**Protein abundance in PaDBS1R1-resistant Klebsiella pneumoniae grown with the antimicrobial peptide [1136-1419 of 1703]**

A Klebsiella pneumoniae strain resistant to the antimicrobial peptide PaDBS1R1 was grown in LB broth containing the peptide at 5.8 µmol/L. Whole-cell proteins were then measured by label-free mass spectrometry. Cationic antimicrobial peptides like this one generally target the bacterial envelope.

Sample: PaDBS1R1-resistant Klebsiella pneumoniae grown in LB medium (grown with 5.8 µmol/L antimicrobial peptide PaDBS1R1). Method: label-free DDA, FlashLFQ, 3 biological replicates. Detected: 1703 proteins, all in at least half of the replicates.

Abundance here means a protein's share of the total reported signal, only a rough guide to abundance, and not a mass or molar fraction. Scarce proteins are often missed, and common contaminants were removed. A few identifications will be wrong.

| rank | gene | name | share (ppm) | found in |
| --- | --- | --- | --- | --- |
| 1136 | manY | PTS enzyme IIC, mannose-specific | 98 | 2/3 |
| 1137 | nuoH | NADH-quinone oxidoreductase subunit H | 97 | 3/3 |
| 1138 | djlA | Co-chaperone protein DjlA | 96 | 3/3 |
| 1139 | pflA | Pyruvate formate-lyase-activating enzyme | 96 | 3/3 |
| 1140 | paaZ | Phenylacetic acid degradation protein putative aldehyde dehydrogenase | 96 | 3/3 |
| 1141 | ung | Uracil-DNA glycosylase | 96 | 3/3 |
| 1142 | fmt | Methionyl-tRNA formyltransferase | 95 | 3/3 |
| 1143 | yhiR | Ribosomal RNA large subunit methyltransferase J | 95 | 3/3 |
| 1144 | glpT | sn-glycerol-3-phosphate permease | 95 | 3/3 |
| 1145 | hrpA | Helicase, ATP-dependent | 95 | 3/3 |
| 1146 | cbiG | Uncharacterized protein | 95 | 3/3 |
| 1147 | gabT | 4-aminobutyrate aminotransferase | 94 | 3/3 |
| 1148 | prmA | Ribosomal protein L11 methyltransferase | 94 | 3/3 |
| 1149 | proP | Low-affinity transport system proline permease II | 93 | 3/3 |
| 1150 | KPN_01680 | PTS family enzyme IIA/ FPr | 93 | 3/3 |
| 1151 | trmB | tRNA (guanine-N(7)-)-methyltransferase | 93 | 3/3 |
| 1152 | purT | Formate-dependent phosphoribosylglycinamide formyltransferase | 93 | 3/3 |
| 1153 | tolA | Cell envelope integrity inner membrane protein TolA | 92 | 3/3 |
| 1154 | KPN_03892 | Cyclic di-GMP-binding protein | 92 | 3/3 |
| 1155 | KPN_02090 | Formate dehydrogenase H, selenopolypeptide subunit | 92 | 3/3 |
| 1156 | yceB | Uncharacterized protein | 91 | 3/3 |
| 1157 | ltaE | L-allo-threonine aldolase, PLP-dependent | 91 | 3/3 |
| 1158 | parE | DNA topoisomerase 4 subunit B | 91 | 3/3 |
| 1159 | lysC | Aspartokinase | 91 | 3/3 |
| 1160 | rseB | Periplasmic negative regulator of sigmaE | 90 | 3/3 |
| 1161 | waaA | 3-deoxy-D-manno-octulosonic acid transferase | 90 | 3/3 |
| 1162 | rlmM | Ribosomal RNA large subunit methyltransferase M | 90 | 3/3 |
| 1163 | KPN_00524 | Putative bacterial extracellular solute-binding protein, family 3 | 89 | 3/3 |
| 1164 | KPN_01015 | Putative tartrate dehydrogenase | 89 | 3/3 |
| 1165 | KPN_01825 | Putative anaerobic dehydrogenases, typically selenocysteine-containing | 89 | 3/3 |
| 1166 | KPN_01263 | PAAR domain-containing protein | 88 | 3/3 |
| 1167 | KPN_01365 | Aminotransferase | 88 | 3/3 |
| 1168 | KPN78578_10290 | Probable phosphatase KPN78578_10290 | 88 | 3/3 |
| 1169 | KPN_00561 | Efflux pump membrane transporter | 88 | 3/3 |
| 1170 | aroG | Phospho-2-dehydro-3-deoxyheptonate aldolase | 88 | 3/3 |
| 1171 | glpX | Fructose-1,6-bisphosphatase | 87 | 3/3 |
| 1172 | cbiA | Cobyrinate a,c-diamide synthase | 87 | 3/3 |
| 1173 | yjgB | Putative alcohol dehydrogenase | 87 | 3/3 |
| 1174 | rlmL | Ribosomal RNA large subunit methyltransferase K/L | 87 | 3/3 |
| 1175 | KPN_02088 | Putative ABC transporter periplasmic binding protein | 87 | 3/3 |
| 1176 | yfcE | Phosphoesterase | 87 | 3/3 |
| 1177 | iscR | HTH-type transcriptional regulator IscR | 87 | 3/3 |
| 1178 | yiaC | Putative acetyltransferase | 87 | 3/3 |
| 1179 | yciL | Pseudouridine synthase | 86 | 3/3 |
| 1180 | mltB | Membrane-bound lytic murein transglycosylase B | 86 | 3/3 |
| 1181 | aas | Bifunctional protein Aas | 86 | 3/3 |
| 1182 | KPN_01490 | Putative transcriptional regulator (LysR family) | 86 | 3/3 |
| 1183 | recJ | SsDNA exonuclease, 5'--> 3' specific | 86 | 3/3 |
| 1184 | mglA | ATP-binding component of methyl-galactoside transport and galactose taxis | 86 | 3/3 |
| 1185 | nfi | Endonuclease V | 85 | 3/3 |
| 1186 | gss | Bifunctional glutathionylspermidine amidase/glutathionylspermidine synthetase | 85 | 3/3 |
| 1187 | KPN78578_25810 | UPF0352 protein KPN78578_25810 | 85 | 2/3 |
| 1188 | yjbN | tRNA-dihydrouridine(20/20a) synthase | 85 | 3/3 |
| 1189 | KPN_02350 | Mce/MlaD domain-containing protein | 85 | 3/3 |
| 1190 | rsmB | Ribosomal RNA small subunit methyltransferase B | 84 | 3/3 |
| 1191 | ilvH | Acetolactate synthase small subunit | 84 | 3/3 |
| 1192 | rlmG | Ribosomal RNA large subunit methyltransferase G | 84 | 3/3 |
| 1193 | hydN | Electron transport protein (Formate to hydrogen), Fe-S center | 84 | 3/3 |
| 1194 | yliJ | Putative glutathione S-transferase | 84 | 3/3 |
| 1195 | KPN_04640 | Putative periplasmic protein | 84 | 3/3 |
| 1196 | yeaC | Uncharacterized protein | 84 | 3/3 |
| 1197 | tbpA | Thiamin-binding periplasmic protein | 84 | 3/3 |
| 1198 | kefA | Component of the MscS mechanosensitive channel | 84 | 3/3 |
| 1199 | rmlB | dTDP-glucose 4,6-dehydratase | 83 | 3/3 |
| 1200 | metF | Methylenetetrahydrofolate reductase | 83 | 3/3 |
| 1201 | KPN_02456 | Oxidored_molyb domain-containing protein | 83 | 3/3 |
| 1202 | cbiE | TP_methylase domain-containing protein | 83 | 3/3 |
| 1203 | qor | Quinone oxidoreductase | 83 | 3/3 |
| 1204 | nagD | N-acetylglucosamine metabolism | 83 | 3/3 |
| 1205 | bioD | ATP-dependent dethiobiotin synthetase BioD | 83 | 3/3 |
| 1206 | cysE | Acetyltransferase | 83 | 3/3 |
| 1207 | pdxA | 4-hydroxythreonine-4-phosphate dehydrogenase | 82 | 3/3 |
| 1208 | tsaD | tRNA N6-adenosine threonylcarbamoyltransferase | 82 | 3/3 |
| 1209 | sufI | Cell division protein FtsP | 82 | 3/3 |
| 1210 | uxuA | Mannonate dehydratase | 82 | 3/3 |
| 1211 | fadJ | Fatty acid oxidation complex subunit alpha | 82 | 3/3 |
| 1212 | ruvB | Holliday junction branch migration complex subunit RuvB | 82 | 3/3 |
| 1213 | ptxE | Transcriptional regulator | 82 | 3/3 |
| 1214 | srlR | Regulator for gut (Srl), glucitol operon | 81 | 3/3 |
| 1215 | eutA | Ethanolamine utilization protein | 81 | 3/3 |
| 1216 | dppF | Dipeptide transport protein (ABC superfamily, atp_bind) | 81 | 3/3 |
| 1217 | KPN_02927 | Putative iron-regulated membrane protei | 81 | 3/3 |
| 1218 | KPN_00548 | Putative inner membrane protein | 81 | 3/3 |
| 1219 | cpxA | Two-component sensor protein | 80 | 3/3 |
| 1220 | rluC | Pseudouridine synthase | 80 | 3/3 |
| 1221 | ispC | 1-deoxy-D-xylulose 5-phosphate reductoisomerase | 80 | 3/3 |
| 1222 | uxaB | Altronate oxidoreductase | 80 | 3/3 |
| 1223 | glpQ | Glycerophosphodiester phosphodiesterase, periplasmic | 80 | 3/3 |
| 1224 | mepA | Penicillin-insensitive murein endopeptidase | 79 | 3/3 |
| 1225 | cysH | Phosphoadenosine 5'-phosphosulfate reductase | 79 | 3/3 |
| 1226 | KPN_03856 | Putative Mg/Co/Ni transporter MgtE | 79 | 3/3 |
| 1227 | cbiO | Cobalt import ATP-binding protein CbiO | 79 | 3/3 |
| 1228 | yfhM | Alpha-2-macroglobulin | 79 | 3/3 |
| 1229 | yiiD | Putative acetyltransferase | 79 | 3/3 |
| 1230 | araC | Transcriptional regulator for ara operon | 79 | 3/3 |
| 1231 | yjgP | Putative transmembrane protein, transport | 78 | 3/3 |
| 1232 | tatB | Sec-independent protein translocase protein TatB | 78 | 3/3 |
| 1233 | argE | Acetylornithine deacetylase | 78 | 3/3 |
| 1234 | rpoE | RNA polymerase sigma-70 factor | 78 | 3/3 |
| 1235 | yhhY | Putative acyltransferase | 78 | 3/3 |
| 1236 | yeiQ | Putative mannitol dehydrogenase | 78 | 3/3 |
| 1237 | rbsA | Ribose import ATP-binding protein RbsA | 78 | 3/3 |
| 1238 | ycjG | Dipeptide epimerase | 78 | 3/3 |
| 1239 | glpA | Glycerol-3-phosphate dehydrogenase | 78 | 3/3 |
| 1240 | udk | Uridine kinase | 78 | 3/3 |
| 1241 | nagC | Transcriptional repressor of genes for catabolic enzyme (NagC/XylR (ROK) family) | 78 | 3/3 |
| 1242 | pitA | Phosphate transporter | 77 | 3/3 |
| 1243 | selB | Selenocysteinyl-tRNA-specific translation factor | 77 | 3/3 |
| 1244 | visC | FAD_binding_3 domain-containing protein | 77 | 3/3 |
| 1245 | ilvI | Acetolactate synthase | 77 | 3/3 |
| 1246 | ldcC | Lysine decarboxylase 2, constitutive | 77 | 3/3 |
| 1247 | KPN_00847 | Putative glycoside hydrolase, family 1 | 77 | 3/3 |
| 1248 | ynhG | Putative ATP synthase subunit | 76 | 3/3 |
| 1249 | galM | Aldose 1-epimerase | 76 | 3/3 |
| 1250 | paaK | Phenylacetate-coenzyme A ligase | 76 | 3/3 |
| 1251 | ibpA | Small heat shock protein IbpA | 76 | 3/3 |
| 1252 | dkgB | 2,5-diketo-D-gluconate reductase B | 75 | 3/3 |
| 1253 | KPN_03805 | Ccm domain protein | 75 | 3/3 |
| 1254 | yhaJ | Putative transcriptional regulator (LysR family) | 75 | 3/3 |
| 1255 | wabG | Glucuronic acid transferase | 75 | 3/3 |
| 1256 | gltD | Glutamate synthase, small subunit | 75 | 3/3 |
| 1257 | yjbJ | CsbD domain-containing protein | 74 | 3/3 |
| 1258 | fruA | PTS family enzyme IIB'BC, fructose-specific | 74 | 3/3 |
| 1259 | leuB | 3-isopropylmalate dehydrogenase | 74 | 3/3 |
| 1260 | ycbX | Putative Fe-S protein | 74 | 3/3 |
| 1261 | malX | PTS family enzyme IIC/enzyme IIB | 73 | 3/3 |
| 1262 | yqiE | Adenosine diphosphate sugar pyrophosphatase | 73 | 3/3 |
| 1263 | KPN_01303 | Putative bacterial regulatory protein, LysR | 73 | 3/3 |
| 1264 | xylA | Xylose isomerase | 73 | 3/3 |
| 1265 | nrdR | Transcriptional repressor NrdR | 73 | 3/3 |
| 1266 | KPN_02439 | Putative sodium:hydrogen antiporter | 73 | 3/3 |
| 1267 | yfeD | Putative negative regulator | 72 | 3/3 |
| 1268 | yebY | Uncharacterized protein | 72 | 3/3 |
| 1269 | KPN_03971 | Putative glycosyltransferase | 72 | 3/3 |
| 1270 | murI | Glutamate racemase | 72 | 3/3 |
| 1271 | prkB | Phosphoribulokinase | 72 | 3/3 |
| 1272 | fadA | 3-ketoacyl-CoA thiolase | 72 | 3/3 |
| 1273 | yigI | 4HBT domain-containing protein | 71 | 3/3 |
| 1274 | mukF | Chromosome partition protein MukF | 71 | 3/3 |
| 1275 | yraL | Ribosomal RNA small subunit methyltransferase I | 70 | 3/3 |
| 1276 | yiiM | MOSC domain-containing protein | 70 | 3/3 |
| 1277 | gppA | Guanosine-5'-triphosphate,3'-diphosphate pyrophosphatase | 70 | 3/3 |
| 1278 | ybgJ | Putative carboxylase | 70 | 3/3 |
| 1279 | narL | Pleiotrophic regulation of anaerobic respiration | 70 | 3/3 |
| 1280 | cmoB | tRNA U34 carboxymethyltransferase | 69 | 3/3 |
| 1281 | osmY | Hyperosmotically inducible periplasmic protein | 69 | 3/3 |
| 1282 | glgB | 1,4-alpha-glucan branching enzyme GlgB | 69 | 3/3 |
| 1283 | KPN_00891 | Putative positive response regulator | 69 | 3/3 |
| 1284 | pheA | Bifunctional chorismate mutase P/prephenate dehydratase | 69 | 3/3 |
| 1285 | ilvA | L-threonine dehydratase | 69 | 3/3 |
| 1286 | yhhK | PanD regulatory factor | 69 | 3/3 |
| 1287 | dppD | Dipeptide transport protein (ABC superfamily, atp_bind) | 68 | 3/3 |
| 1288 | dhaR | Glycerol metabolism operon regulatory protein | 68 | 3/3 |
| 1289 | bcsE | Cyclic di-GMP binding protein BcsE | 68 | 3/3 |
| 1290 | arcB | Aerobic respiration control sensor protein | 68 | 3/3 |
| 1291 | KPN_02279 | Cold shock protein E | 68 | 3/3 |
| 1292 | bioH | Pimeloyl-[acyl-carrier protein] methyl ester esterase | 68 | 3/3 |
| 1293 | yigL | Conserved protein, phosphatase-like domain | 67 | 3/3 |
| 1294 | hisI | Histidine biosynthesis bifunctional protein HisIE | 67 | 3/3 |
| 1295 | yjiY | Carbon starvation protein | 67 | 3/3 |
| 1296 | yajO | Putative NAD(P)H-dependent xylose reductase | 67 | 3/3 |
| 1297 | ycfD | Putative enzyme | 67 | 3/3 |
| 1298 | yojN | Phosphotransferase RcsD | 66 | 3/3 |
| 1299 | glpB | Anaerobic glycerol-3-phosphate dehydrogenase subunit B | 66 | 3/3 |
| 1300 | metJ | Met repressor | 66 | 3/3 |
| 1301 | iclR | Repressor of aceBA operon | 66 | 3/3 |
| 1302 | wecB | UDP-N-acetylglucosamine 2-epimerase | 66 | 3/3 |
| 1303 | otsA | Trehalose-6-phosphate synthase | 66 | 3/3 |
| 1304 | KPN_00427 | Maltodextrin-binding protein | 66 | 3/3 |
| 1305 | folK | 7,8-dihydro-6-hydroxymethylpterin-pyrophosphokinase | 66 | 3/3 |
| 1306 | KPN_04511 | Putative DSBA oxidoreductase | 65 | 3/3 |
| 1307 | yafE | Putative biotin synthesis protein | 65 | 3/3 |
| 1308 | ydhA | MliC domain-containing protein | 65 | 3/3 |
| 1309 | folA | Dihydrofolate reductase | 65 | 3/3 |
| 1310 | dapF | Diaminopimelate epimerase | 65 | 3/3 |
| 1311 | dnaX | DNA polymerase III subunit gamma/tau | 65 | 3/3 |
| 1312 | ynfE | Putative dimethyl sulfoxide reductase, major subunit | 65 | 3/3 |
| 1313 | gmhB | D,D-heptose 1,7-bisphosphate phosphatase | 64 | 3/3 |
| 1314 | uvrD | DNA helicase | 64 | 3/3 |
| 1315 | ttcA | tRNA-cytidine(32) 2-sulfurtransferase | 64 | 3/3 |
| 1316 | ydfH | Putative transcriptional repressor (GntR family) | 64 | 3/3 |
| 1317 | hha | Haemolysin expression modulating protein | 64 | 3/3 |
| 1318 | sms | DNA repair protein RadA | 64 | 3/3 |
| 1319 | yrbB | STAS domain-containing protein | 64 | 3/3 |
| 1320 | KPN_04085 | Putative glycoside hydrolase, family 4 | 63 | 3/3 |
| 1321 | yrbA | Putative transcriptional regulator (BolA family) | 63 | 3/3 |
| 1322 | fimF | Fimbrial morphology | 63 | 3/3 |
| 1323 | KPN78578_12530 | UPF0509 protein KPN78578_12530 | 63 | 3/3 |
| 1324 | acpD | FMN-dependent NADH-azoreductase | 63 | 3/3 |
| 1325 | ycfX | N-acetyl-D-glucosamine kinase | 63 | 3/3 |
| 1326 | tdk | Thymidine kinase | 63 | 3/3 |
| 1327 | ftsI | Peptidoglycan D,D-transpeptidase FtsI | 62 | 3/3 |
| 1328 | cstA | Carbon starvation protein | 62 | 3/3 |
| 1329 | ilvB | Acetolactate synthase | 62 | 3/3 |
| 1330 | epmA | Elongation factor P--(R)-beta-lysine ligase | 62 | 3/3 |
| 1331 | KPN_00892 | Putative signal transduction histidine kinase | 62 | 3/3 |
| 1332 | cysM | Cysteine synthase | 62 | 3/3 |
| 1333 | ftsL | Cell division protein FtsL | 61 | 3/3 |
| 1334 | KPN_03781 | DUF1471 domain-containing protein | 61 | 3/3 |
| 1335 | plsC | 1-acyl-sn-glycerol-3-phosphate acyltransferase | 61 | 3/3 |
| 1336 | hemG | Protoporphyrin flavoprotein oxidase | 61 | 3/3 |
| 1337 | ygfY | FAD assembly factor SdhE | 61 | 3/3 |
| 1338 | ansA | Cytoplasmic asparaginase I | 61 | 3/3 |
| 1339 | KPN_03248 | Putative regulatory protein, GntR | 61 | 3/3 |
| 1340 | KPN_00260 | KpLE2 phage-like element putative methyltransferase | 61 | 3/3 |
| 1341 | KPN78578_09190 | UPF0434 protein KPN78578_09190 | 60 | 3/3 |
| 1342 | creA | Protein CreA | 60 | 3/3 |
| 1343 | moaB | Molybdenum cofactor biosynthesis protein B | 60 | 3/3 |
| 1344 | yeaZ | Putative glycoprotein endopeptidase | 60 | 3/3 |
| 1345 | phnA | Putative alkylphosphonate uptake protein in phosphonate metabolism | 60 | 3/3 |
| 1346 | yaeL | Zinc metalloprotease | 60 | 3/3 |
| 1347 | xseA | Exodeoxyribonuclease 7 large subunit | 60 | 3/3 |
| 1348 | selA | L-seryl-tRNA(Sec) selenium transferase | 59 | 3/3 |
| 1349 | ytfM | Putative outer membrane protein | 59 | 3/3 |
| 1350 | yjaG | Uncharacterized protein | 59 | 3/3 |
| 1351 | mmuM | Homocysteine methyltransferase | 59 | 3/3 |
| 1352 | dsbB | Disulfide bond formation protein B | 59 | 3/3 |
| 1353 | dmsB | Anaerobic dimethyl sulfoxide (DMSO) reductase, subunit B | 59 | 3/3 |
| 1354 | yibP | Protease, membrane-associated | 59 | 3/3 |
| 1355 | frdC | Fumarate reductase subunit C | 58 | 3/3 |
| 1356 | yfeC | Putative negative regulator | 58 | 3/3 |
| 1357 | yfcL | Uncharacterized protein | 58 | 3/3 |
| 1358 | ftsK | Cell division protein | 58 | 3/3 |
| 1359 | KPN78578_32810 | UPF0149 protein KPN78578_32810 | 58 | 3/3 |
| 1360 | KPN_04516 | HTH luxR-type domain-containing protein | 57 | 3/3 |
| 1361 | wecG | UDP-N-acetyl-D-mannosaminuronic acid transferase | 57 | 3/3 |
| 1362 | KPN_02822 | Putative glycoside hydrolase, family 1 | 57 | 3/3 |
| 1363 | cycA | D-alanine/D-serine/glycine transport protein (APC family) | 57 | 3/3 |
| 1364 | phoQ | Sensor protein PhoQ | 57 | 3/3 |
| 1365 | aroH | Phospho-2-dehydro-3-deoxyheptonate aldolase | 56 | 3/3 |
| 1366 | KPN_01209 | Putative zinc-containing alcohol dehydrogenase superfamily | 56 | 3/3 |
| 1367 | btuR | Corrinoid adenosyltransferase | 56 | 3/3 |
| 1368 | KPN78578_26370 | 5'-deoxynucleotidase KPN78578_26370 | 56 | 3/3 |
| 1369 | ycfU | Transport protein of outer membrane lipoproteins (ABC superfamily, membrane) | 56 | 3/3 |
| 1370 | recD | RecBCD enzyme subunit RecD | 56 | 3/3 |
| 1371 | galR | Repressor of galETK operon | 56 | 3/3 |
| 1372 | pcm | Protein-L-isoaspartate O-methyltransferase | 56 | 3/3 |
| 1373 | pduT | Propanediol utilization: polyhedral bodies | 56 | 3/3 |
| 1374 | KPN_04672 | Putative helix-turn-helix protein | 56 | 3/3 |
| 1375 | hypE | Uncharacterized protein | 56 | 3/3 |
| 1376 | KPN_04671 | 5-deoxy-glucuronate isomerase | 55 | 2/3 |
| 1377 | cydD | ATP-binding component of cytochrome-related transport, Zn sensitive | 55 | 3/3 |
| 1378 | ybhA | Putative phosphatase | 55 | 3/3 |
| 1379 | KPN_02389 | Putative cytoplasmic protein | 55 | 3/3 |
| 1380 | artJ | Arginine 3rd transport system periplasmic binding protein | 55 | 3/3 |
| 1381 | ubiF | 2-octaprenyl-3-methyl-6-methoxy-1,4-benzoquinol hydroxylase | 55 | 3/3 |
| 1382 | yafV | Putative amidase-type enzyme | 55 | 3/3 |
| 1383 | ubiB | Probable protein kinase UbiB | 55 | 3/3 |
| 1384 | yjgQ | Putative transmembrane protein, transport | 55 | 3/3 |
| 1385 | pdhR | Transcriptional regulator of pyruvate dehydrogenase complex | 54 | 3/3 |
| 1386 | cbpA | Curved DNA-binding protein | 54 | 3/3 |
| 1387 | yfiB | Iron-regulated membrane protein | 54 | 3/3 |
| 1388 | KPN_00789 | Usp domain-containing protein | 54 | 3/3 |
| 1389 | yrfF | Putative dehydrogenase | 54 | 3/3 |
| 1390 | eutT | Putative cobalamin adenosyltransferase in ethanolamine utilization | 54 | 3/3 |
| 1391 | KPN78578_28490 | tRNA1(Val) (adenine(37)-N6)-methyltransferase | 54 | 3/3 |
| 1392 | yehS | Uncharacterized protein | 54 | 3/3 |
| 1393 | ybdG | Putative transport | 54 | 3/3 |
| 1394 | dcp | Dipeptidyl carboxypeptidase II | 54 | 3/3 |
| 1395 | nth | Endonuclease III | 54 | 3/3 |
| 1396 | yciF | Putative structural proteins | 54 | 3/3 |
| 1397 | garL | 5-keto-4-deoxy-D-glucarate aldolase | 53 | 3/3 |
| 1398 | KPN_04805 | Putative PTS permease | 53 | 3/3 |
| 1399 | KPN_02971 | Putative transcriptional regulator | 53 | 3/3 |
| 1400 | KPN_00434 | Transcriptional repressor of lactose catabolism (GalR/LacI family) | 53 | 3/3 |
| 1401 | leuO | Leucine transcriptional activator | 53 | 3/3 |
| 1402 | hmpA | Flavohemoprotein | 53 | 3/3 |
| 1403 | KPN_01596 | Heat shock protein | 53 | 3/3 |
| 1404 | tktB | Transketolase | 52 | 3/3 |
| 1405 | feaB | Phenylacetaldehyde dehydrogenase | 52 | 3/3 |
| 1406 | entC | Isochorismate synthase | 52 | 3/3 |
| 1407 | cobB | NAD-dependent protein deacylase | 52 | 3/3 |
| 1408 | galT | Galactose-1-phosphate uridylyltransferase | 52 | 3/3 |
| 1409 | fpr | Ferredoxin-NADP reductase | 52 | 3/3 |
| 1410 | ybgC | 4HBT domain-containing protein | 52 | 3/3 |
| 1411 | nadR | Nicotinamide-nucleotide adenylyltransferase | 51 | 3/3 |
| 1412 | ubiH | 2-octaprenyl-6-methoxyphenyl hydroxylase | 51 | 3/3 |
| 1413 | murQ | N-acetylmuramic acid 6-phosphate etherase | 51 | 3/3 |
| 1414 | ruvA | Holliday junction branch migration complex subunit RuvA | 51 | 3/3 |
| 1415 | murB | UDP-N-acetylenolpyruvoylglucosamine reductase | 51 | 3/3 |
| 1416 | yajR | Putative transport protein | 51 | 3/3 |
| 1417 | KPN_02579 | Putative transcriptional antiterminator | 51 | 3/3 |
| 1418 | cysA | Sulfate/thiosulfate import ATP-binding protein CysA | 51 | 3/3 |
| 1419 | paaF | Probable enoyl-CoA hydratase | 50 | 3/3 |